**Bos taurus LANCL2 LANCL2 protein**

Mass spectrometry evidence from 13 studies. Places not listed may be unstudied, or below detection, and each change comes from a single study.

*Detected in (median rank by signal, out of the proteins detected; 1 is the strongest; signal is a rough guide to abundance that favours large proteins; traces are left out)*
  cerebral cortex — rank 330 of 1200 (1 study)
  arcuate nucleus — rank 660 of 4300 (1 study)
  sperm — rank 640 of 1700 (3 studies, 360 to 670)
  kidney — rank 1400 of 5200 (1 study)
  submandibular gland — rank 1100 of 3100 (1 study)
  skeletal muscle — rank 610 of 940 (1 study)
  anterior pituitary — rank 1500 of 3800 (1 study)
  milk somatic cells — rank 1100 of 1500 (1 study)
  testis — rank 2200 of 4400 (1 study)

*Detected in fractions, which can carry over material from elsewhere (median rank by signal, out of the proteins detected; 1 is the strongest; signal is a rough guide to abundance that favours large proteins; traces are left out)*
  rod outer segments, membranes — rank 770 of 2900 (1 study)
  heart, mitochondria — rank 840 of 3500 (1 study)